ATP-dependent DNA helicase (CELE_Y69H2.7) in Caenorhabditis elegans

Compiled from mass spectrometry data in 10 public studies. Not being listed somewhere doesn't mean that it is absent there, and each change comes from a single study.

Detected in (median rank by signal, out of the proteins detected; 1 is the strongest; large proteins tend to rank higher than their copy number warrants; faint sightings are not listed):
  whole organism — no. 2700 of 5100 (3 studies, 2400 to 3500)
  young adult — no. 3000 of 5400 (1 study)
  whole animal — no. 3100 of 5500 (2 studies)
  whole body — no. 3200 of 5100 (3 studies, 2500 to 3400)

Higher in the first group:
  whole 4-day-old adult Caenorhabditis elegans EG1285 unc-47p::GFP GABAergic reporter worms | 200 µg/mL silica nanoparticles vs water mock control | 1.5x (n=6)